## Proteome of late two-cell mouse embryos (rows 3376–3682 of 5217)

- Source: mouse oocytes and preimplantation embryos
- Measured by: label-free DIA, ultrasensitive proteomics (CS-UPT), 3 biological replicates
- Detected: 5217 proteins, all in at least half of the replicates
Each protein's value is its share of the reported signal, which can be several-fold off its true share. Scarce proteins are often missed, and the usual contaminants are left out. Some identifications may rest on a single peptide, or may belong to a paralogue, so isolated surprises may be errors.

| Gene name | Protein | Share (ppm) | Detected in |
| --- | --- | --- | --- |
| Trim43a | Tripartite motif-containing protein 43A | 22 | 3/3 |
| Akt1s1 | Proline-rich AKT1 substrate 1 | 22 | 3/3 |
| Hyi | Putative hydroxypyruvate isomerase | 22 | 3/3 |
| Ppp1r16b | Protein phosphatase 1 regulatory inhibitor subunit 16B | 22 | 3/3 |
| Abcb6 | ATP-binding cassette sub-family B member 6 | 22 | 3/3 |
| Jade2 | E3 ubiquitin-protein ligase Jade-2 | 22 | 3/3 |
| Amn1 | Protein AMN1 homolog | 22 | 3/3 |
| Chd4 | Chromodomain-helicase-DNA-binding protein 4 | 22 | 3/3 |
| Sde2 | Splicing regulator SDE2 | 22 | 3/3 |
| Mon1a | Vacuolar fusion protein MON1 homolog A | 22 | 3/3 |
| Golph3 | Golgi phosphoprotein 3 | 22 | 3/3 |
| Jmjd6 | Bifunctional arginine demethylase and lysyl-hydroxylase JMJD6 | 22 | 3/3 |
| Adam17 | Disintegrin and metalloproteinase domain-containing protein 17 | 22 | 3/3 |
| Tada3 | Transcriptional adapter 3 | 22 | 3/3 |
| Rpl37a | Large ribosomal subunit protein eL43 | 22 | 3/3 |
| Spg21 | Maspardin | 22 | 3/3 |
| Acad8 | Isobutyryl-CoA dehydrogenase, mitochondrial | 22 | 3/3 |
| Endog | Endonuclease G, mitochondrial | 22 | 3/3 |
| Nat10 | RNA cytidine acetyltransferase | 22 | 3/3 |
| Papss1 | Bifunctional 3'-phosphoadenosine 5'-phosphosulfate synthase 1 | 22 | 3/3 |
| Ewsr1 | RNA-binding protein EWS | 22 | 3/3 |
| Wdr18 | WD repeat-containing protein 18 | 22 | 3/3 |
| Dipk2a | Divergent protein kinase domain 2A | 22 | 3/3 |
| Trappc2 | Trafficking protein particle complex subunit 2 | 22 | 3/3 |
| Itfg1 | T-cell immunomodulatory protein | 22 | 3/3 |
| Trmt10c | tRNA methyltransferase 10 homolog C | 22 | 3/3 |
| Poldip3 | Polymerase delta-interacting protein 3 | 22 | 3/3 |
| Ndufa5 | NADH dehydrogenase [ubiquinone] 1 alpha subcomplex subunit 5 | 22 | 3/3 |
| Mrpl55 | Large ribosomal subunit protein mL55 | 22 | 3/3 |
| Bsdc1 | BSD domain-containing protein 1 | 22 | 3/3 |
| Cds2 | Phosphatidate cytidylyltransferase 2 | 22 | 3/3 |
| Nubp2 | Cytosolic Fe-S cluster assembly factor NUBP2 | 22 | 3/3 |
| Rsu1 | Ras suppressor protein 1 | 22 | 3/3 |
| Ccdc97 | Coiled-coil domain-containing protein 97 | 22 | 3/3 |
| Slc39a7 | Zinc transporter SLC39A7 | 22 | 3/3 |
| Birc6 | Dual E2 ubiquitin-conjugating enzyme/E3 ubiquitin-protein ligase BIRC6 | 22 | 3/3 |
| Pdxk | Pyridoxal kinase | 22 | 3/3 |
| Mrpl45 | Large ribosomal subunit protein mL45 | 22 | 3/3 |
| Exosc5 | Exosome complex component RRP46 | 22 | 3/3 |
| Bcar1 | Breast cancer anti-estrogen resistance protein 1 | 22 | 3/3 |
| Mastl | Serine/threonine-protein kinase greatwall | 22 | 3/3 |
| Ppm1g | Protein phosphatase 1G | 22 | 3/3 |
| Prpf39 | Pre-mRNA-processing factor 39 | 22 | 3/3 |
| Pdk1 | [Pyruvate dehydrogenase (acetyl-transferring)] kinase isozyme 1, mitochondrial | 22 | 3/3 |
| Casp8 | Caspase-8 | 22 | 3/3 |
| Lrrfip1 | Leucine-rich repeat flightless-interacting protein 1 | 22 | 3/3 |
| Slc23a2 | Solute carrier family 23 member 2 | 22 | 3/3 |
| Isoc2a | Isochorismatase domain-containing protein 2A | 22 | 3/3 |
| Qrich1 | Transcriptional regulator QRICH1 | 22 | 3/3 |
| Map4k2 | Mitogen-activated protein kinase kinase kinase kinase 2 | 21 | 3/3 |
| Mfap1a/Mfap1b | Microfibrillar-associated protein 1A | 21 | 3/3 |
| Zc3h4 | Zinc finger CCCH domain-containing protein 4 | 21 | 3/3 |
| Tbc1d13 | TBC1 domain family member 13 | 21 | 3/3 |
| Usp10 | Ubiquitin carboxyl-terminal hydrolase 10 | 21 | 3/3 |
| Rnls | Renalase | 21 | 3/3 |
| Txnrd3 | Thioredoxin reductase 3 | 21 | 3/3 |
| Ctdp1 | RNA polymerase II subunit A C-terminal domain phosphatase | 21 | 3/3 |
| Trim36 | E3 ubiquitin-protein ligase Trim36 | 21 | 3/3 |
| Ppp4r2 | Serine/threonine-protein phosphatase 4 regulatory subunit 2 | 21 | 3/3 |
| Nsdhl | Sterol-4-alpha-carboxylate 3-dehydrogenase, decarboxylating | 21 | 3/3 |
| Plekhg3 | Pleckstrin homology domain-containing family G member 3 | 21 | 3/3 |
| Htatip2 | Protein HTATIP2 | 21 | 3/3 |
| Zc3hav1 | Zinc finger CCCH-type antiviral protein 1 | 21 | 3/3 |
| Brix1 | Ribosome biogenesis protein BRX1 homolog | 21 | 3/3 |
| Pex3 | Peroxisomal biogenesis factor 3 | 21 | 3/3 |
| Csnk1e | Casein kinase I isoform epsilon | 21 | 3/3 |
| Fam136a | Protein FAM136A | 21 | 3/3 |
| Plekha7 | Pleckstrin homology domain-containing family A member 7 | 21 | 2/3 |
| Chtop | Chromatin target of PRMT1 protein | 21 | 3/3 |
| Smad3 | Mothers against decapentaplegic homolog 3 | 21 | 3/3 |
| Fa2h | Fatty acid 2-hydroxylase | 21 | 3/3 |
| Morc3 | MORC family CW-type zinc finger protein 3 | 21 | 3/3 |
| Prmt1 | Protein arginine N-methyltransferase 1 | 21 | 3/3 |
| Slc11a2 | Natural resistance-associated macrophage protein 2 | 21 | 3/3 |
| Snu13 | NHP2-like protein 1 | 21 | 3/3 |
| Serpinb6 | Serpin B6 | 21 | 3/3 |
| Phf1 | PHD finger protein 1 | 21 | 3/3 |
| Paqr6 | Membrane progestin receptor delta | 21 | 3/3 |
| Ltbp1 | Latent-transforming growth factor beta-binding protein 1 | 21 | 3/3 |
| Tmcc3 | Transmembrane and coiled-coil domain protein 3 | 21 | 3/3 |
| Ubqln2 | Ubiquilin-2 | 21 | 3/3 |
| Dnajb14 | DnaJ homolog subfamily B member 14 | 21 | 3/3 |
| Vps53 | Vacuolar protein sorting-associated protein 53 homolog | 21 | 3/3 |
| Ptp4a2 | Protein tyrosine phosphatase type IVA 2 | 21 | 3/3 |
| Hyls1 | Centriolar and ciliogenesis-associated protein HYLS1 | 21 | 2/3 |
| Rab3a | Ras-related protein Rab-3A | 21 | 3/3 |
| Tbc1d10b | TBC1 domain family member 10B | 21 | 3/3 |
| Fadd | FAS-associated death domain protein | 21 | 3/3 |
| Cep164 | Centrosomal protein of 164 kDa | 21 | 3/3 |
| Cdca8 | Borealin | 21 | 3/3 |
| Rprd1b | Regulation of nuclear pre-mRNA domain-containing protein 1B | 21 | 3/3 |
| Mlycd | Malonyl-CoA decarboxylase, mitochondrial | 21 | 3/3 |
| Smg8 | Nonsense-mediated mRNA decay factor SMG8 | 21 | 3/3 |
| Znf207 | BUB3-interacting and GLEBS motif-containing protein ZNF207 | 21 | 3/3 |
| Cog2 | Conserved oligomeric Golgi complex subunit 2 | 21 | 3/3 |
| Prkd1 | Serine/threonine-protein kinase D1 | 21 | 3/3 |
| Tsc22d4 | TSC22 domain family protein 4 | 21 | 3/3 |
| Med29 | Mediator of RNA polymerase II transcription subunit 29 | 21 | 3/3 |
| Haus3 | HAUS augmin-like complex subunit 3 | 21 | 3/3 |
| Scaf8 | SR-related and CTD-associated factor 8 | 21 | 3/3 |
| Nudcd3 | NudC domain-containing protein 3 | 21 | 3/3 |
| Mrtfa | Myocardin-related transcription factor A | 21 | 3/3 |
| Tfe3 | Transcription factor E3 | 21 | 3/3 |
| Abhd5 | 1-acylglycerol-3-phosphate O-acyltransferase ABHD5 | 21 | 3/3 |
| Prmt7 | Protein arginine N-methyltransferase 7 | 21 | 3/3 |
| Pole4 | DNA polymerase epsilon subunit 4 | 21 | 3/3 |
| Ms4a1 | B-lymphocyte antigen CD20 | 21 | 3/3 |
| Leo1 | RNA polymerase-associated protein LEO1 | 21 | 3/3 |
| Med25 | Mediator of RNA polymerase II transcription subunit 25 | 21 | 3/3 |
| Gtf2f2 | General transcription factor IIF subunit 2 | 21 | 3/3 |
| Gsk3a | Glycogen synthase kinase-3 alpha | 21 | 3/3 |
| Dym | Dymeclin | 21 | 3/3 |
| Ak3 | GTP:AMP phosphotransferase AK3, mitochondrial | 21 | 3/3 |
| Nudcd1 | NudC domain-containing protein 1 | 21 | 3/3 |
| Hells | Lymphocyte-specific helicase | 21 | 3/3 |
| Pik3c2a | Phosphatidylinositol 4-phosphate 3-kinase C2 domain-containing subunit alpha | 21 | 3/3 |
| Cotl1 | Coactosin-like protein | 21 | 3/3 |
| Ube2c | Ubiquitin-conjugating enzyme E2 C | 20 | 3/3 |
| Med18 | Mediator of RNA polymerase II transcription subunit 18 | 20 | 3/3 |
| Gtf2e1 | General transcription factor IIE subunit 1 | 20 | 3/3 |
| Optn | Optineurin | 20 | 3/3 |
| Dvl2 | Segment polarity protein dishevelled homolog DVL-2 | 20 | 3/3 |
| Nup50 | Nuclear pore complex protein Nup50 | 20 | 3/3 |
| Xpo4 | Exportin-4 | 20 | 3/3 |
| Utp3 | Something about silencing protein 10 | 20 | 3/3 |
| Bcl2l14 | Apoptosis facilitator Bcl-2-like protein 14 | 20 | 2/3 |
| Phykpl | 5-phosphohydroxy-L-lysine phospho-lyase | 20 | 3/3 |
| Ndufaf3 | NADH dehydrogenase [ubiquinone] 1 alpha subcomplex assembly factor 3 | 20 | 3/3 |
| Ufm1 | Ubiquitin-fold modifier 1 | 20 | 3/3 |
| Galnt1 | Polypeptide N-acetylgalactosaminyltransferase 1 | 20 | 3/3 |
| Cox17 | Cytochrome c oxidase copper chaperone | 20 | 3/3 |
| Hsd17b7 | 3-keto-steroid reductase/17-beta-hydroxysteroid dehydrogenase 7 | 20 | 3/3 |
| Klhl18 | Kelch-like protein 18 | 20 | 3/3 |
| Zc3h12c | Probable ribonuclease ZC3H12C | 20 | 3/3 |
| Gtf2a1l | TFIIA-alpha and beta-like factor | 20 | 3/3 |
| Dnajb6 | DnaJ homolog subfamily B member 6 | 20 | 3/3 |
| Timm17a | Mitochondrial import inner membrane translocase subunit Tim17-A | 20 | 3/3 |
| Tbl3 | Transducin beta-like protein 3 | 20 | 3/3 |
| Ypel5 | Protein yippee-like 5 | 20 | 3/3 |
| Madd | MAP kinase-activating death domain protein | 20 | 3/3 |
| Wdr43 | WD repeat-containing protein 43 | 20 | 3/3 |
| Ctsb | Cathepsin B | 20 | 3/3 |
| Smg1 | Serine/threonine-protein kinase SMG1 | 20 | 3/3 |
| Eif1 | Eukaryotic translation initiation factor 1 | 20 | 3/3 |
| Snx4 | Sorting nexin-4 | 20 | 3/3 |
| Atpaf1 | ATP synthase mitochondrial F1 complex assembly factor 1 | 20 | 3/3 |
| Fchsd2 | F-BAR and double SH3 domains protein 2 | 20 | 3/3 |
| Baz2a | Bromodomain adjacent to zinc finger domain protein 2A | 20 | 3/3 |
| Vmp1 | Vacuole membrane protein 1 | 20 | 3/3 |
| Zdhhc20 | Palmitoyltransferase ZDHHC20 | 20 | 3/3 |
| Coq5 | 2-methoxy-6-polyprenyl-1,4-benzoquinol methylase, mitochondrial | 20 | 3/3 |
| Zfyve21 | Zinc finger FYVE domain-containing protein 21 | 20 | 3/3 |
| Fam118b | Protein FAM118B | 20 | 3/3 |
| Gnl2 | Nucleolar GTP-binding protein 2 | 20 | 3/3 |
| Mmaa | Methylmalonic aciduria type A homolog, mitochondrial | 20 | 3/3 |
| Emd | Emerin | 20 | 3/3 |
| Crls1 | Cardiolipin synthase (CMP-forming) | 20 | 3/3 |
| Tspan14 | Tetraspanin-14 | 20 | 3/3 |
| Stk3 | Serine/threonine-protein kinase 3 | 20 | 3/3 |
| Ano6 | Anoctamin-6 | 20 | 3/3 |
| Kif13a | Kinesin-like protein KIF13A | 20 | 3/3 |
| Dnajc2 | DnaJ homolog subfamily C member 2 | 20 | 3/3 |
| Nsrp1 | Nuclear speckle splicing regulatory protein 1 | 20 | 3/3 |
| Taok1 | Serine/threonine-protein kinase TAO1 | 20 | 3/3 |
| Stx4 | Syntaxin-4 | 20 | 3/3 |
| Pycr2 | Pyrroline-5-carboxylate reductase 2 | 20 | 3/3 |
| Alg13 | UDP-N-acetylglucosamine transferase subunit ALG13 | 20 | 3/3 |
| Xrcc1 | DNA repair protein XRCC1 | 20 | 3/3 |
| Prpf40a | Pre-mRNA-processing factor 40 homolog A | 20 | 3/3 |
| Gins1 | DNA replication complex GINS protein PSF1 | 20 | 3/3 |
| Sirt1 | NAD-dependent protein deacetylase sirtuin-1 | 20 | 3/3 |
| Rsl24d1 | Probable ribosome biogenesis protein RLP24 | 20 | 3/3 |
| Setdb1 | Histone-lysine N-methyltransferase SETDB1 | 20 | 3/3 |
| Mlh1 | DNA mismatch repair protein Mlh1 | 20 | 3/3 |
| Hbs1l | HBS1-like protein | 20 | 3/3 |
| Kif22 | Kinesin-like protein KIF22 | 20 | 3/3 |
| Pdcd6 | Programmed cell death protein 6 | 20 | 3/3 |
| Ndufaf8 | NADH dehydrogenase [ubiquinone] 1 alpha subcomplex assembly factor 8 | 20 | 3/3 |
| Mrpl41 | Large ribosomal subunit protein mL41 | 20 | 3/3 |
| Sdhaf3 | Succinate dehydrogenase assembly factor 3, mitochondrial | 20 | 3/3 |
| Cep41 | Centrosomal protein of 41 kDa | 20 | 3/3 |
| Chd1 | Chromodomain-helicase-DNA-binding protein 1 | 20 | 3/3 |
| Ddx59 | Probable ATP-dependent RNA helicase DDX59 | 20 | 3/3 |
| Ipo4 | Importin-4 | 20 | 3/3 |
| Clp1 | Polyribonucleotide 5'-hydroxyl-kinase Clp1 | 20 | 3/3 |
| Rabgef1 | Rab5 GDP/GTP exchange factor | 20 | 3/3 |
| Atf7ip | Activating transcription factor 7-interacting protein 1 | 20 | 3/3 |
| H1-0 | Histone H1.0 | 20 | 3/3 |
| Cox18 | Cytochrome c oxidase assembly protein COX18, mitochondrial | 20 | 3/3 |
| Syne2 | Nesprin-2 | 20 | 3/3 |
| Dock1 | Dedicator of cytokinesis protein 1 | 20 | 3/3 |
| Vps25 | Vacuolar protein-sorting-associated protein 25 | 20 | 3/3 |
| Dab2 | Disabled homolog 2 | 20 | 3/3 |
| Fbxo22 | F-box only protein 22 | 20 | 3/3 |
| Nudt21 | Cleavage and polyadenylation specificity factor subunit 5 | 20 | 3/3 |
| Arg1 | Arginase-1 | 20 | 3/3 |
| Senp3 | Sentrin-specific protease 3 | 19 | 3/3 |
| Saraf | Store-operated calcium entry-associated regulatory factor | 19 | 3/3 |
| Tjap1 | Tight junction-associated protein 1 | 19 | 3/3 |
| Znhit3 | Zinc finger HIT domain-containing protein 3 | 19 | 3/3 |
| Eipr1 | EARP and GARP complex-interacting protein 1 | 19 | 3/3 |
| Ankrd28 | Serine/threonine-protein phosphatase 6 regulatory ankyrin repeat subunit A | 19 | 3/3 |
| Q9CRC3 | UPF0235 protein C15orf40 homolog | 19 | 3/3 |
| Crot | Peroxisomal carnitine O-octanoyltransferase | 19 | 3/3 |
| Cfap410 | Cilia- and flagella-associated protein 410 | 19 | 3/3 |
| Hic2 | Hypermethylated in cancer 2 protein | 19 | 3/3 |
| Ppp4r3b | Serine/threonine-protein phosphatase 4 regulatory subunit 3B | 19 | 3/3 |
| Rab5if | GEL complex subunit OPTI | 19 | 3/3 |
| Marcks | Myristoylated alanine-rich C-kinase substrate | 19 | 3/3 |
| Nsun4 | 5-cytosine rRNA methyltransferase NSUN4 | 19 | 3/3 |
| Aagab | Alpha- and gamma-adaptin-binding protein p34 | 19 | 3/3 |
| Tut1 | Speckle targeted PIP5K1A-regulated poly(A) polymerase | 19 | 3/3 |
| Gtf2f1 | General transcription factor IIF subunit 1 | 19 | 3/3 |
| Bzw2 | eIF5-mimic protein 1 | 19 | 3/3 |
| Hdac10 | Polyamine deacetylase HDAC10 | 19 | 3/3 |
| Plekhf2 | Pleckstrin homology domain-containing family F member 2 | 19 | 3/3 |
| Rad50 | DNA repair protein RAD50 | 19 | 3/3 |
| Ttc39c | Tetratricopeptide repeat protein 39C | 19 | 3/3 |
| Pspc1 | Paraspeckle component 1 | 19 | 2/3 |
| Wdr44 | WD repeat-containing protein 44 | 19 | 3/3 |
| Ddx52 | Probable ATP-dependent RNA helicase DDX52 | 19 | 3/3 |
| Mt2 | Metallothionein-2 | 19 | 2/3 |
| Ppan | Suppressor of SWI4 1 homolog | 19 | 3/3 |
| Slc35b3 | Adenosine 3'-phospho 5'-phosphosulfate transporter 2 | 19 | 3/3 |
| Nagk | N-acetyl-D-glucosamine kinase | 19 | 3/3 |
| Gimap6 | GTPase IMAP family member 6 | 19 | 3/3 |
| Hirip3 | HIRA-interacting protein 3 | 19 | 3/3 |
| Mapkap1 | Target of rapamycin complex 2 subunit MAPKAP1 | 19 | 3/3 |
| Hibch | 3-hydroxyisobutyryl-CoA hydrolase, mitochondrial | 19 | 3/3 |
| Slc26a2 | Sulfate transporter | 19 | 3/3 |
| Rbmx | RNA-binding motif protein, X chromosome | 19 | 2/3 |
| Dctn6 | Dynactin subunit 6 | 19 | 3/3 |
| Naa25 | N-alpha-acetyltransferase 25, NatB auxiliary subunit | 19 | 3/3 |
| Agpat5 | 1-acyl-sn-glycerol-3-phosphate acyltransferase epsilon | 19 | 3/3 |
| Flcn | Folliculin | 19 | 3/3 |
| Thoc3 | THO complex subunit 3 | 19 | 3/3 |
| Thyn1 | Thymocyte nuclear protein 1 | 19 | 3/3 |
| Hsf1 | Heat shock factor protein 1 | 19 | 3/3 |
| Ddx11 | ATP-dependent DNA helicase DDX11 | 19 | 3/3 |
| Rabep1 | Rab GTPase-binding effector protein 1 | 19 | 3/3 |
| Slc35f2 | Solute carrier family 35 member F2 | 19 | 3/3 |
| Kiaa0513 | Uncharacterized protein KIAA0513 | 19 | 3/3 |
| Snrnp40 | U5 small nuclear ribonucleoprotein 40 kDa protein | 19 | 3/3 |
| Mrpl47 | Large ribosomal subunit protein uL29m | 19 | 3/3 |
| Arfgap1 | ADP-ribosylation factor GTPase-activating protein 1 | 19 | 3/3 |
| Fdps | Farnesyl pyrophosphate synthase | 19 | 3/3 |
| Sdhc | Succinate dehydrogenase cytochrome b560 subunit, mitochondrial | 19 | 3/3 |
| Rtf1 | RNA polymerase-associated protein RTF1 homolog | 19 | 3/3 |
| Txndc15 | Thioredoxin domain-containing protein 15 | 19 | 3/3 |
| Tdrd1 | Tudor domain-containing protein 1 | 19 | 3/3 |
| Usp37 | Ubiquitin carboxyl-terminal hydrolase 37 | 19 | 3/3 |
| Atxn2 | Ataxin-2 | 19 | 3/3 |
| Mta2 | Metastasis-associated protein MTA2 | 19 | 3/3 |
| Mapk8ip3 | C-Jun-amino-terminal kinase-interacting protein 3 | 19 | 3/3 |
| Kif20b | Kinesin-like protein KIF20B | 19 | 3/3 |
| Cep170b | Centrosomal protein of 170 kDa protein B | 19 | 3/3 |
| Spag5 | Sperm-associated antigen 5 | 19 | 3/3 |
| Orc2 | Origin recognition complex subunit 2 | 19 | 3/3 |
| Wdr45 | WD repeat domain phosphoinositide-interacting protein 4 | 19 | 3/3 |
| Stxbp3 | Syntaxin-binding protein 3 | 19 | 3/3 |
| Nos1 | Nitric oxide synthase 1 | 19 | 3/3 |
| Selenos | Selenoprotein S | 19 | 3/3 |
| Polr1f | DNA-directed RNA polymerase I subunit RPA43 | 19 | 3/3 |
| Isy1 | Pre-mRNA-splicing factor ISY1 homolog | 19 | 3/3 |
| Fam98b | Protein FAM98B | 19 | 3/3 |
| Dda1 | DET1- and DDB1-associated protein 1 | 19 | 3/3 |
| Supt4h1a/Supt4h1b | Transcription elongation factor SPT4-A | 19 | 3/3 |
| Rnf214 | RING finger protein 214 | 19 | 3/3 |
| Hpf1 | Histone PARylation factor 1 | 19 | 3/3 |
| Stmn3 | Stathmin-3 | 19 | 3/3 |
| Ostc | Oligosaccharyltransferase complex subunit OSTC | 19 | 3/3 |
| Chd7 | Chromodomain-helicase-DNA-binding protein 7 | 19 | 3/3 |
| Git2 | ARF GTPase-activating protein GIT2 | 19 | 3/3 |
| Elmo1 | Engulfment and cell motility protein 1 | 19 | 3/3 |
| Macrod1 | ADP-ribose glycohydrolase MACROD1 | 19 | 3/3 |
| Cdca3 | Cell division cycle-associated protein 3 | 19 | 3/3 |
| Nuf2 | Kinetochore protein Nuf2 | 19 | 3/3 |
| Herc2 | E3 ubiquitin-protein ligase HERC2 | 19 | 3/3 |
| Gga2 | ADP-ribosylation factor-binding protein GGA2 | 19 | 3/3 |
| Gadd45gip1 | Large ribosomal subunit protein mL64 | 19 | 3/3 |
| Pcyt2 | Ethanolamine-phosphate cytidylyltransferase | 19 | 3/3 |
| Myo9b | Unconventional myosin-IXb | 18 | 3/3 |
| Map3k20 | Mitogen-activated protein kinase kinase kinase 20 | 18 | 2/3 |
| Siah1b | E3 ubiquitin-protein ligase SIAH1B | 18 | 3/3 |
| Mrpl15 | Large ribosomal subunit protein uL15m | 18 | 3/3 |
| Ndufa11 | NADH dehydrogenase [ubiquinone] 1 alpha subcomplex subunit 11 | 18 | 3/3 |
| Fbxo40 | F-box only protein 40 | 18 | 3/3 |
| Pigu | GPI-anchor transamidase component PIGU | 18 | 3/3 |
| Slirp | SRA stem-loop-interacting RNA-binding protein, mitochondrial | 18 | 3/3 |
| Cfdp1 | Craniofacial development protein 1 | 18 | 3/3 |
| Pfkfb1 | 6-phosphofructo-2-kinase/fructose-2,6-bisphosphatase 1 | 18 | 3/3 |
| Iap | IgE-binding protein | 18 | 3/3 |
| Golm1 | Golgi membrane protein 1 | 18 | 3/3 |
| Chn1 | N-chimaerin | 18 | 3/3 |
| Luc7l | Putative RNA-binding protein Luc7-like 1 | 18 | 3/3 |
| Tmem263 | Transmembrane protein 263 | 18 | 3/3 |
| Herpud2 | Homocysteine-responsive endoplasmic reticulum-resident ubiquitin-like domain member 2 protein | 18 | 3/3 |
| Angel1 | Protein angel homolog 1 | 18 | 3/3 |
| Fam50a | Protein FAM50A | 18 | 3/3 |
| Mta3 | Metastasis-associated protein MTA3 | 18 | 3/3 |
| Ubp1 | Upstream-binding protein 1 | 18 | 3/3 |
| Slc16a10 | Monocarboxylate transporter 10 | 18 | 3/3 |
| Fabp7 | Fatty acid-binding protein, brain | 18 | 3/3 |
| Zmat2 | Zinc finger matrin-type protein 2 | 18 | 3/3 |
| Fscn1 | Fascin | 18 | 3/3 |
| Dhrs13 | Dehydrogenase/reductase SDR family member 13 | 18 | 3/3 |
| Dhrs7b | Dehydrogenase/reductase SDR family member 7B | 18 | 3/3 |